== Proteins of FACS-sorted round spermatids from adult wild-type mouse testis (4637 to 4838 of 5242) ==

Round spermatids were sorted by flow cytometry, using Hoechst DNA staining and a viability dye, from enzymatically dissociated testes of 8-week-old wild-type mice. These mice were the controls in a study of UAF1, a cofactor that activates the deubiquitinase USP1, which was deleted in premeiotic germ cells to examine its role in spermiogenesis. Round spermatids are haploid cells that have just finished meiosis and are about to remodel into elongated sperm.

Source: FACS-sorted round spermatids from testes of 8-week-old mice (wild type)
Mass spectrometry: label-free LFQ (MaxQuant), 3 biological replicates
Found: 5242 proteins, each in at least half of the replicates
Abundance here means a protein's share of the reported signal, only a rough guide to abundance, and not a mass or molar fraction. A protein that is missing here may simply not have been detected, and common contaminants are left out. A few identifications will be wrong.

Rank,Gene,Accession,Share (ppm)
4637,Ptgds,O09114,13
4638,Tle3,Q08122,13
4639,Cmbl,Q8R1G2,13
4640,Mthfd1l,Q3V3R1,13
4641,Fxn,O35943,13
4642,Ppox,P51175,13
4643,Timmdc1,Q8BUY5,13
4644,Klhdc10,Q6PAR0,13
4645,Mrpl58,Q8R035,13
4646,Rngtt,O55236,13
4647,Med31,Q9CXU1,13
4648,Dennd4c,A6H8H2,13
4649,Hebp1,Q9R257,13
4650,Rab3a,P63011,13
4651,Dcaf13,Q6PAC3,13
4652,Dnmt3a,O88508,13
4653,Dtnbp1,Q91WZ8,13
4654,Actr8,Q8R2S9,13
4655,Pptc7,Q6NVE9,13
4656,Commd10,Q8JZY2,13
4657,Ccdc38,Q8CDN8,13
4658,Slc39a10,Q6P5F6,13
4659,Klhdc9,Q3USL1,13
4660,Ogt,Q8CGY8,13
4661,Ralbp1,Q62172,13
4662,Mark3,Q03141,13
4663,Slc25a13,Q9QXX4,12
4664,Washc5,Q8C2E7,12
4665,Ccdc27,Q3V036,12
4666,Stk17b,Q8BG48,12
4667,Klhdc3,Q8VEM9,12
4668,Pum1,Q80U78,12
4669,Rsph14,Q9D3W1,12
4670,Nisch,Q80TM9,12
4671,Pde3b,Q61409,12
4672,Gpr137,Q80ZU9,12
4673,Coq5,Q9CXI0,12
4674,Frat1,P70339,12
4675,Wdr74,Q8VCG3,12
4676,Gba1,P17439,12
4677,Fsd1,Q7TPM6,12
4678,Usp16,Q99LG0,12
4679,Calb2,Q08331,12
4680,Brcc3,P46737,12
4681,Bacc1,Q9DCT6,12
4682,Qpctl,Q8BH73,12
4683,Selenoo,Q9DBC0,12
4684,Tbc1d9b,Q5SVR0,12
4685,Ago2,Q8CJG0,12
4686,Lin7a,Q8JZS0,12
4687,Hsdl1,Q8BTX9,12
4688,Lars2,Q8VDC0,12
4689,Hmg20a,Q9DC33,12
4690,Nipsnap1,O55125,12
4691,Mad1l1,Q9WTX8,12
4692,Ddx3y,Q62095,12
4693,Adam10,O35598,12
4694,Kras,P32883,12
4695,Odr4,Q4PJX1,12
4696,Dhtkd1,A2ATU0,12
4697,Rbm11,Q80YT9,12
4698,Rab31,Q921E2,12
4699,Trappc9,Q3U0M1,12
4700,Abi1,Q8CBW3,12
4701,Cers2,Q924Z4,12
4702,Vamp8,O70404,12
4703,Med11,Q9D8C6,12
4704,Gab2,Q9Z1S8,12
4705,Nt5c3a,Q9D020,12
4706,Dcp1b,Q3U564,12
4707,Cmas,Q99KK2,12
4708,Ntaq1,Q80WB5,12
4709,Gpkow,Q56A08,12
4710,Ireb2,Q811J3,12
4711,Telo2,Q9DC40,12
4712,Stk10,O55098,12
4713,Taf8,Q9EQH4,12
4714,Dab2,P98078,12
4715,Fgfr1op2,Q9CRA9,12
4716,Dynlt3,P56387,12
4717,Nptn,P97300,12
4718,Wdr90,Q6ZPG2,12
4719,Got1l1,Q7TSV6,12
4720,Wdr75,Q3U821,12
4721,Znf330,Q922H9,12
4722,Firrm,Q3TQQ9,12
4723,Pcnt,P48725,12
4724,Lrrc41,Q8K1C9,12
4725,Ddx24,Q9ESV0,12
4726,Bod1,Q5SQY2,12
4727,Stra8,P70278,12
4728,Xdh,Q00519,12
4729,Vasp,P70460,12
4730,Ctsa,P16675,12
4731,Cfap95,Q9CQC3,12
4732,Ankar,A2RT91,12
4733,Casp6,O08738,12
4734,Taf1,Q80UV9,12
4735,Orc4,O88708,12
4736,Flot1,O08917,12
4737,Ugt8,Q64676,12
4738,Sdccag8,Q80UF4,12
4739,Spata7,Q80VP2,12
4740,Ppcs,Q8VDG5,12
4741,Derpc,P0CG14,12
4742,Ddx47,Q9CWX9,12
4743,Terf2,O35144,12
4744,Slc2a5,Q9WV38,12
4745,Akt2,Q60823,12
4746,Tmem14c,Q9CQN6,12
4747,Odad1,Q3UX62,12
4748,Itpr1,P11881,12
4749,Brpf3,B2KF05,11
4750,Ttll5,Q8CHB8,11
4751,Twf2,Q9Z0P5,11
4752,Eif4enif1,Q9EST3,11
4753,Slc30a9,Q5IRJ6,11
4754,Nudt16,Q6P3D0,11
4755,Arid3b,Q9Z1N7,11
4756,Gyg1,Q9R062,11
4757,Sumf2,Q8BPG6,11
4758,Numb,Q9QZS3,11
4759,Cpt1c,Q8BGD5,11
4760,Parp10,Q8CIE4,11
4761,Bloc1s5,Q8R015,11
4762,Flot2,Q60634,11
4763,Dhrs13,Q5SS80,11
4764,Mki67,E9PVX6,11
4765,Ppfia3,P60469,11
4766,Cfap43,E9Q7R9,11
4767,Ccdc42,Q5SV66,11
4768,Tex15,F8VPN2,11
4769,Rbm4,Q8C7Q4,11
4770,Scly,Q9JLI6,11
4771,Taf5l,Q91WQ5,11
4772,Nt5e,Q61503,11
4773,Triobp,Q99KW3,11
4774,Iba57,Q8CAK1,11
4775,Cby1,Q9D1C2,11
4776,Nsun6,Q7TS68,11
4777,Prim1,P20664,11
4778,Usp28,Q5I043,11
4779,Pdcd2,P46718,11
4780,Stk3,Q9JI10,11
4781,Cdipt,Q8VDP6,11
4782,Lrp1,Q91ZX7,11
4783,Mblac1,Q8BWY4,11
4784,Kti12,Q9D1R2,11
4785,Wasl,Q91YD9,11
4786,Amhr2,Q8K592,11
4787,Pak1,O88643,11
4788,Erap1,Q9EQH2,11
4789,Ccser2,Q3UHI0,11
4790,Spmip5,Q9CQT6,11
4791,Jup,Q02257,11
4792,Smpx,Q9DC77,11
4793,Abhd4,Q8VD66,11
4794,Atp1a2/Atp1a3,Q6PIE5,11
4795,Pom121,Q8K3Z9,11
4796,Apoe,P08226,11
4797,Coa5,Q99M07,11
4798,Hdhd3,Q9CYW4,11
4799,Snrnp27,Q8K194,11
4800,Q80ZQ3,Q80ZQ3,11
4801,Iho1,Q6PDM4,11
4802,Ehmt2,Q9Z148,11
4803,Dus1l,Q8C2P3,11
4804,Grk2/Grk3,Q99MK8,11
4805,Spata31f3,Q80YD3,11
4806,Cd200,O54901,11
4807,Rcn1,Q05186,11
4808,Glcci1,Q8K3I9,11
4809,Cdc26,Q99JP4,11
4810,Slc39a7,Q31125,11
4811,Ak4,Q9WUR9,11
4812,Zc3h4,Q6ZPZ3,11
4813,Espl1,P60330,11
4814,Ciao2a,Q9DCL2,11
4815,Mrpl3,Q99N95,11
4816,Myo9b,Q9QY06,11
4817,Eurl,Q9D7G4,11
4818,Zscan2,Q07230,11
4819,Chp1,P61022,11
4820,Qsox2,Q3TMX7,11
4821,Mrpl10,Q3TBW2,11
4822,Gtf3c5,Q8R2T8,11
4823,Pycard,Q9EPB4,11
4824,Papolg,Q6PCL9,11
4825,Cavin3,Q91VJ2,11
4826,Mars2,Q499X9,11
4827,Mdh1b,Q5F204,11
4828,Agbl4,Q09LZ8,11
4829,Ap4e1,Q80V94,10
4830,Trp53i11,Q4QQM4,10
4831,Ythdf3,Q8BYK6,10
4832,Ccdc22,Q9JIG7,10
4833,Acox1,Q9R0H0,10
4834,Rnf216,P58283,10
4835,Zfp62,Q8C827,10
4836,Actn1,Q7TPR4,10
4837,Atm,Q62388,10
4838,Q80W69,Q80W69,10